**phoQ (Two-component sensor PhoQ) in Pseudomonas aeruginosa [Q9I4F8]**

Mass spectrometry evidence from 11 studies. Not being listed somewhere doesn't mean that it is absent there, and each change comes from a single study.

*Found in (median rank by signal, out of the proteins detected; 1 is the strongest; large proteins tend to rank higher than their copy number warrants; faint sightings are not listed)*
* cultured cells (Pseudomonas aeruginosa with Pseudomonas phage WCHPA-P1)  rank 530 of 3400 (1 study)
* cultured cells  rank 1400 of 3300 (8 studies, middle half 1200 to 1600)

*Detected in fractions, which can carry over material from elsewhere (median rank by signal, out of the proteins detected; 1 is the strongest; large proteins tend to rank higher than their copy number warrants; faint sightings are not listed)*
* cultured cells, extracellular vesicles  rank 340 of 1200 (1 study)

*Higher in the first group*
* Pseudomonas aeruginosa clinical isolate LESB58 grown in cation-adjusted Mueller-Hinton broth; carbenicillin (4 h) vs untreated 4 h control: 3.2-fold (n=4)
* Pseudomonas aeruginosa cultured in LB medium to early stationary phase; oxaborole-resistant mutant 11 vs wild type: 1.5-fold (n=4)